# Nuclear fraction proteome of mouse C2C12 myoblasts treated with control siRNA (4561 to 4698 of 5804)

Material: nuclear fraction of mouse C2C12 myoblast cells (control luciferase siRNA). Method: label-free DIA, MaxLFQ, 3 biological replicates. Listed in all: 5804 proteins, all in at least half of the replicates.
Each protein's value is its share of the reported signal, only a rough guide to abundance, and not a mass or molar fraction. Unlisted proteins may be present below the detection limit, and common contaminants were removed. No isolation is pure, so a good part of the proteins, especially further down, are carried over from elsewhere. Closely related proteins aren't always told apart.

| Rank | Symbol | Amount (ppm) | Found in |
| --- | --- | --- | --- |
| 4561 | Ccdc112 | 12 | 3/3 |
| 4562 | Fbxl20 | 12 | 3/3 |
| 4563 | Abcf3 | 12 | 3/3 |
| 4564 | Commd10 | 12 | 3/3 |
| 4565 | Wasl | 12 | 3/3 |
| 4566 | Epb41 | 12 | 3/3 |
| 4567 | Plcb4 | 12 | 3/3 |
| 4568 | Spop | 12 | 3/3 |
| 4569 | Tmlhe | 12 | 3/3 |
| 4570 | Antxr1 | 12 | 3/3 |
| 4571 | Msln | 12 | 3/3 |
| 4572 | Gga1 | 12 | 3/3 |
| 4573 | Vps51 | 12 | 3/3 |
| 4574 | C3 | 12 | 3/3 |
| 4575 | Use1 | 12 | 3/3 |
| 4576 | Snap47 | 12 | 3/3 |
| 4577 | Panx1 | 12 | 3/3 |
| 4578 | Atp13a3 | 12 | 3/3 |
| 4579 | Trmt10c | 12 | 3/3 |
| 4580 | Edem3 | 12 | 3/3 |
| 4581 | Ythdc2 | 12 | 3/3 |
| 4582 | Atp11c | 12 | 3/3 |
| 4583 | Smg7 | 12 | 2/3 |
| 4584 | Nmral1 | 12 | 2/3 |
| 4585 | Spc25 | 12 | 3/3 |
| 4586 | Znf513 | 12 | 3/3 |
| 4587 | Ggcx | 12 | 3/3 |
| 4588 | Macroh2a2 | 12 | 3/3 |
| 4589 | Ccser2 | 12 | 3/3 |
| 4590 | Dip2c | 12 | 3/3 |
| 4591 | Ldlrap1 | 12 | 3/3 |
| 4592 | Nt5c3b | 12 | 3/3 |
| 4593 | Mgat5 | 12 | 3/3 |
| 4594 | Pi4k2b | 12 | 3/3 |
| 4595 | Rb1cc1 | 12 | 3/3 |
| 4596 | Zbtb43 | 12 | 3/3 |
| 4597 | Pnpla8 | 12 | 3/3 |
| 4598 | Sufu | 12 | 3/3 |
| 4599 | Flywch1 | 12 | 3/3 |
| 4600 | Rab3d | 12 | 3/3 |
| 4601 | Cuedc1 | 12 | 3/3 |
| 4602 | Rpia | 12 | 2/3 |
| 4603 | Maz | 12 | 3/3 |
| 4604 | Carnmt1 | 12 | 3/3 |
| 4605 | Zscan21 | 12 | 3/3 |
| 4606 | Lias | 12 | 3/3 |
| 4607 | Agpat4 | 12 | 3/3 |
| 4608 | Tcaf1 | 12 | 3/3 |
| 4609 | Lrrc8d | 12 | 3/3 |
| 4610 | Cnot8 | 12 | 2/3 |
| 4611 | Rc3h1 | 12 | 3/3 |
| 4612 | Tfb1m | 12 | 3/3 |
| 4613 | Acy1 | 12 | 3/3 |
| 4614 | Sms | 12 | 2/3 |
| 4615 | Rapsn | 12 | 3/3 |
| 4616 | Arl8a | 12 | 3/3 |
| 4617 | Tax1bp3 | 12 | 3/3 |
| 4618 | Mrps6 | 12 | 3/3 |
| 4619 | Zswim8 | 12 | 3/3 |
| 4620 | Paat | 12 | 3/3 |
| 4621 | Eci2 | 12 | 3/3 |
| 4622 | Cibar1 | 12 | 3/3 |
| 4623 | Fnbp1l | 12 | 3/3 |
| 4624 | Rxrb | 12 | 3/3 |
| 4625 | Mccc1 | 12 | 3/3 |
| 4626 | Plcd1 | 12 | 3/3 |
| 4627 | Itprip | 12 | 3/3 |
| 4628 | Pak4 | 12 | 3/3 |
| 4629 | Lrrc58 | 12 | 3/3 |
| 4630 | Cd82 | 12 | 3/3 |
| 4631 | Carmil1 | 12 | 3/3 |
| 4632 | Nudcd3 | 12 | 3/3 |
| 4633 | Snx4 | 12 | 3/3 |
| 4634 | Copz1 | 12 | 3/3 |
| 4635 | Hyal2 | 12 | 2/3 |
| 4636 | Vps4a | 12 | 3/3 |
| 4637 | Ilvbl | 12 | 3/3 |
| 4638 | Vps41 | 12 | 2/3 |
| 4639 | Arhgap17 | 12 | 3/3 |
| 4640 | Papola | 12 | 3/3 |
| 4641 | Mrps10 | 12 | 3/3 |
| 4642 | Magi3 | 12 | 3/3 |
| 4643 | Ube2h | 12 | 3/3 |
| 4644 | Cdc14b | 12 | 3/3 |
| 4645 | Cpt2 | 12 | 3/3 |
| 4646 | Flcn | 12 | 3/3 |
| 4647 | Slc4a7 | 12 | 3/3 |
| 4648 | Sh3pxd2a | 12 | 3/3 |
| 4649 | Rabggta | 12 | 3/3 |
| 4650 | Kdm4b | 12 | 3/3 |
| 4651 | Trnt1 | 12 | 3/3 |
| 4652 | Trabd | 12 | 3/3 |
| 4653 | Zfp960 | 12 | 3/3 |
| 4654 | Pgls | 12 | 3/3 |
| 4655 | Rybp | 12 | 3/3 |
| 4656 | Mcph1 | 12 | 2/3 |
| 4657 | Glrx | 12 | 3/3 |
| 4658 | Septin6 | 12 | 3/3 |
| 4659 | Rbm20 | 12 | 3/3 |
| 4660 | Plxna1 | 12 | 3/3 |
| 4661 | Prkab1 | 12 | 3/3 |
| 4662 | Ppp5c | 12 | 3/3 |
| 4663 | Znf639 | 11 | 3/3 |
| 4664 | Rcn3 | 11 | 2/3 |
| 4665 | Nf1 | 11 | 3/3 |
| 4666 | Wdr59 | 11 | 3/3 |
| 4667 | Dennd1a | 11 | 2/3 |
| 4668 | Pnma8b | 11 | 3/3 |
| 4669 | Pld2 | 11 | 3/3 |
| 4670 | Lin37 | 11 | 3/3 |
| 4671 | Scaper | 11 | 2/3 |
| 4672 | Zc3h7a | 11 | 3/3 |
| 4673 | Tyms | 11 | 2/3 |
| 4674 | Rars2 | 11 | 3/3 |
| 4675 | Synrg | 11 | 2/3 |
| 4676 | Snai2 | 11 | 3/3 |
| 4677 | Nit2 | 11 | 3/3 |
| 4678 | Homer1 | 11 | 3/3 |
| 4679 | Parp3 | 11 | 3/3 |
| 4680 | Cog5 | 11 | 3/3 |
| 4681 | Tsnax | 11 | 3/3 |
| 4682 | Lrrc1 | 11 | 3/3 |
| 4683 | Carhsp1 | 11 | 3/3 |
| 4684 | Zmiz1 | 11 | 3/3 |
| 4685 | Tuba3a | 11 | 3/3 |
| 4686 | Igsf8 | 11 | 3/3 |
| 4687 | Znf787 | 11 | 3/3 |
| 4688 | Ccnb1 | 11 | 3/3 |
| 4689 | Tiam2 | 11 | 3/3 |
| 4690 | Grk6 | 11 | 3/3 |
| 4691 | Bahd1 | 11 | 3/3 |
| 4692 | Usp8 | 11 | 3/3 |
| 4693 | Kifbp | 11 | 3/3 |
| 4694 | Eif1a | 11 | 3/3 |
| 4695 | Nt5dc3 | 11 | 3/3 |
| 4696 | Traf7 | 11 | 3/3 |
| 4697 | Abhd12 | 11 | 3/3 |
| 4698 | Clcn2 | 11 | 3/3 |